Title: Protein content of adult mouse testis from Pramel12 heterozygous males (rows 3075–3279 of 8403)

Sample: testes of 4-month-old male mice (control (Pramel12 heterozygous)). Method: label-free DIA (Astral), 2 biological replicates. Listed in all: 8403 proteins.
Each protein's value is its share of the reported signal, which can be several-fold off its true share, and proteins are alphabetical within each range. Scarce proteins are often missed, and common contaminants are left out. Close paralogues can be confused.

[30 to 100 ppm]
Acyl-CoA-binding domain-containing protein 6 (Acbd6); Lysosomal acid phosphatase (Acp2); Actin-related protein 10 (Actr10); Gamma-adducin (Add3); Adipogenin (Adig); ADP-ribosylhydrolase ARH3 (Adprs); Afadin (Afdn); Aldehyde dehydrogenase family 16 member A1 (Aldh16a1); Fructose-bisphosphate aldolase C (Aldoc); Alpha-1,3/1,6-mannosyltransferase ALG2 (Alg2); AMP deaminase 2 (Ampd2); Anillin (Anln); Rho GTPase-activating protein 17 (Arhgap17); Rho GTPase-activating protein 29 (Arhgap29); Adipocyte-related X-chromosome expressed sequence 1 (Arxes1); Phospholipid-transporting ATPase IF (Atp11b); Endoplasmic reticulum transmembrane helix translocase (Atp13a1).
Beta-1,4 N-acetylgalactosaminyltransferase 1 (B4galnt1); BRISC and BRCA1-A complex member 2 (Babam2); Protein PTHB1 (Bbs9); Caveolae-associated protein 2 (Cavin2); Chromobox protein homolog 5 (Cbx5); Coiled-coil domain-containing protein 13 (Ccdc13); Dynein regulatory complex subunit 2 (Ccdc65); Cerebral cavernous malformations protein 2 homolog (Ccm2); Vacuolar fusion protein CCZ1 homolog (Ccz1); CD2-associated protein (Cd2ap); CD320 antigen (Cd320); Centromere protein P (Cenpp); Centrosomal protein of 41 kDa (Cep41); Centrin-1 (Cetn1); Cilia- and flagella-associated protein 161 (Cfap161); Charged multivesicular body protein 1B2 (Chmp1b2); Cholinephosphotransferase 1 (Chpt1).
H(+)/Cl(-) exchange transporter 5 (Clcn5); Clustered mitochondria protein homolog (Cluh); Cap-specific mRNA (nucleoside-2'-O-)-methyltransferase 1 (Cmtr1); Catechol O-methyltransferase (Comt); Cytochrome c oxidase assembly protein COX20, mitochondrial (Cox20); Copine-3 (Cpne3); Uncharacterized protein C17orf50 homolog (CQ050_MOUSE); Capping protein-inhibiting regulator of actin dynamics (Cracd); Adapter molecule crk (Crk); Cullin-9 (Cul9); Dynactin subunit 6 (Dctn6); Derlin-3 (Derl3); Trans-1,2-dihydrobenzene-1,2-diol dehydrogenase (Dhdh); DnaJ homolog subfamily B member 4 (Dnajb4); Dystrobrevin alpha (Dtna); Enoyl-CoA hydratase domain-containing protein 3, mitochondrial (Echdc3); EF-hand calcium-binding domain-containing protein 10 (Efcab10).
EF-hand domain-containing protein D1 (Efhd1); Translation initiation factor eIF2B subunit alpha (Eif2b1); Elongator complex protein 1 (Elp1); Embigin (Emb); General transcription and DNA repair factor IIH helicase/translocase subunit XPB (Ercc3); Fas apoptotic inhibitory molecule 1 (Faim); Protein FAM187B (Fam187b); Fibulin-5 (Fbln5); F-box only protein 36 (Fbxo36); F-box/WD repeat-containing protein 5 (Fbxw5); Protein FRA10AC1 homolog (Fra10ac1); Cyclin-G-associated kinase (Gak); GAS2-like protein 1 (Gas2l1); 2-amino-3-ketobutyrate coenzyme A ligase, mitochondrial (Gcat); Glutaryl-CoA dehydrogenase, mitochondrial (Gcdh); Glycerophosphodiester phosphodiesterase domain-containing protein 4 (Gdpd4); GDP-D-glucose phosphorylase 1 (Gdpgp1).
Gem-associated protein 5 (Gemin5); Gamma-glutamyl hydrolase (Ggh); Neuronal membrane glycoprotein M6-b (Gpm6b); Protein GPR107 (Gpr107); General transcription factor IIF subunit 2 (Gtf2f2); General transcription factor IIH subunit 4 (Gtf2h4); Histone H2B variant L1 (H2bl1); Tyrosine-protein kinase HCK (Hck); Porphobilinogen deaminase (Hmbs); High mobility group nucleosome-binding domain-containing protein 5 (Hmgn5); Protein-S-isoprenylcysteine O-methyltransferase (Icmt); 2-hydroxyacyl-CoA lyase 2 (Ilvbl); IQ and AAA domain-containing protein 1-like (Iqca1l); Inter alpha-trypsin inhibitor, heavy chain 4 (Itih4); Kelch repeat and BTB domain-containing protein 8 (Kbtbd8); BTB/POZ domain-containing protein KCTD16 (Kctd16); Kinesin-like protein KIF17 (Kif17).
Kinetochore-associated protein 1 (Kntc1); LETM1 domain-containing protein LETM2, mitochondrial (Letm2); Lamin-B2 (Lmnb2); Leucyl-cystinyl aminopeptidase (Lnpep); Large subunit GTPase 1 homolog (Lsg1); U6 snRNA-associated Sm-like protein LSm5 (Lsm5); Core histone macro-H2A.2 (Macroh2a2); E3 ubiquitin-protein ligase MARCHF11 (Marchf11); Muscleblind-like protein 2 (Mbnl2); Malignant T-cell-amplified sequence 1 (Mcts1); Malignant T-cell-amplified sequence 2 (Mcts2); Glutathione S-transferase 3, mitochondrial (Mgst3); CDK-activating kinase assembly factor MAT1 (Mnat1); MOB kinase activator 2 (Mob2); Methylthioribose-1-phosphate isomerase (Mri1); Phosphatidylinositol-3,5-bisphosphate 3-phosphatase MTMR6 (Mtmr6); NADH-ubiquinone oxidoreductase chain 5 (Mtnd5).
Poly(A) RNA polymerase, mitochondrial (Mtpap); Myb-binding protein 1A (Mybbp1a); Myosin light chain 4 (Myl4); Myosin light chain 6B (Myl6b); NADH dehydrogenase [ubiquinone] flavoprotein 3, mitochondrial (Ndufv3); Serine/threonine-protein kinase Nek9 (Nek9); Negative elongation factor D (Nelfcd); Nuclear factor 1 A-type (Nfia); Nidogen-2 (Nid2); Atrial natriuretic peptide receptor 1 (Npr1); Cytosolic Fe-S cluster assembly factor NUBP2 (Nubp2); Acyl-coenzyme A diphosphatase NUDT19 (Nudt19); Nuclear pore complex protein Nup133 (Nup133); P2X purinoceptor 2 (P2rx2); Putative monooxygenase p33MONOX (P33monox); p21-activated protein kinase-interacting protein 1 (Pak1ip1); Protein PALS2 (Pals2).
Pantothenate kinase 2, mitochondrial (Pank2); Poly(A) polymerase beta (Papolb); Protein PBDC1 (Pbdc1); cAMP and cAMP-inhibited cGMP 3',5'-cyclic phosphodiesterase 10A (Pde10a); [Pyruvate dehydrogenase (acetyl-transferring)] kinase isozyme 1, mitochondrial (Pdk1); Protein pelota homolog (Pelo); Prefoldin subunit 1 (Pfdn1); Phosphoethanolamine/phosphocholine phosphatase (Phospho1); Plexin-B2 (Plxnb2); DNA-directed RNA polymerases I and III subunit RPAC2 (Polr1d); DNA-directed RNA polymerases I, II, and III subunit RPABC1 (Polr2e); Protein O-linked-mannose beta-1,4-N-acetylglucosaminyltransferase 2 (Pomgnt2); Protein phosphatase 1 regulatory subunit 12C (Ppp1r12c); Serine/threonine-protein phosphatase 2A 56 kDa regulatory subunit epsilon isoform (Ppp2r5e); Serine/threonine-protein phosphatase 4 regulatory subunit 3B (Ppp4r3b); Polyglutamine-binding protein 1 (Pqbp1); Proline-rich protein 30 (Prr30).
Phosphoserine phosphatase (Psph); Patched domain-containing protein 3 (Ptchd3); Prostacyclin synthase (Ptgis); Tyrosine-protein phosphatase non-receptor type 23 (Ptpn23); Glycogen phosphorylase, liver form (Pygl); Rab11 family-interacting protein 1 (Rab11fip1); Ras-related protein Rab-22A (Rab22a); Rab GTPase-binding effector protein 1 (Rabep1); Rab-like protein 6 (Rabl6); Ras-related protein Ral-A (Rala); Ran guanine nucleotide release factor (Rangrf); Ras association domain-containing protein 2 (Rassf2); RNA binding protein fox-1 homolog 2 (Rbfox2); RNA-binding protein 7 (Rbm7); Replication factor C subunit 5 (Rfc5); Mitochondrial Rho GTPase 2 (Rhot2); Regulator of microtubule dynamics protein 3 (Rmdn3).
RNA polymerase II-associated protein 1 (Rpap1); Ribosomal protein S6 kinase alpha-3 (Rps6ka3); Sec1 family domain-containing protein 2 (Scfd2); SCY1-like protein 2 (Scyl2); Semaphorin-7A (Sema7a); Septin-11 (Septin11); Plasma serine protease inhibitor (Serpina5); Serpin H1 (Serpinh1); Endophilin-A1 (Sh3gl2); Solute carrier family 52, riboflavin transporter, member 3 (Slc52a3); Stromal membrane-associated protein 2 (Smap2); Structural maintenance of chromosomes protein 1B (Smc1b); Structural maintenance of chromosomes protein 3 (Smc3); Structural maintenance of chromosomes protein 4 (Smc4); Sphingomyelin phosphodiesterase 5 (Smpd5); Sorbin and SH3 domain-containing protein 2 (Sorbs2); Spermatogenesis-associated protein 21 (Spata21).
Sphingosine kinase 2 (Sphk2); Spindle and centriole-associated protein 1 (Spice1); Spermidine synthase (Srm); RNA polymerase II subunit A C-terminal domain phosphatase SSU72 (Ssu72); Double-stranded RNA-binding protein Staufen homolog 1 (Stau1); Stomatin-like protein 2, mitochondrial (Stoml2); Sushi domain-containing protein 2 (Susd2); DNA repair protein SWI5 homolog (Swi5); Transforming acidic coiled-coil-containing protein 1 (Tacc1); Putative deoxyribonuclease TATDN3 (Tatdn3); TBC1 domain family member 10A (Tbc1d10a); THO complex subunit 3 (Thoc3); Transmembrane emp24 domain-containing protein 3 (Tmed3); Transmembrane protein 191 (Tmem191); Transmembrane protein 209 (Tmem209); Trafficking protein particle complex subunit 11 (Trappc11); Trafficking protein particle complex subunit 2-like protein (Trappc2l).
Trafficking protein particle complex subunit 5 (Trappc5); TRIO and F-actin-binding protein (Triobp); tRNA (guanine(37)-N(1))-methyltransferase (Trmt5); Testis-specific serine/threonine-protein kinase 3 (Tssk3); Dual specificity protein kinase TTK (Ttk); Ubiquitin-conjugating enzyme E2 H (Ube2h); Regulator of nonsense transcripts 2 (Upf2); Ubiquitin carboxyl-terminal hydrolase 40 (Usp40); Vacuole membrane protein 1 (Vmp1); Vacuolar protein sorting-associated protein 11 homolog (Vps11); von Willebrand factor A domain-containing protein 5A (Vwa5a); WD repeat-containing protein 47 (Wdr47); WD repeat-containing protein 5 (Wdr5); Xaa-Pro aminopeptidase 3 (Xpnpep3); YTH domain-containing family protein 2 (Ythdf2); Zinc finger CCCH domain-containing protein 15 (Zc3h15); Palmitoyltransferase ZDHHC13 (Zdhhc13).
Centromere/kinetochore protein zw10 homolog (Zw10).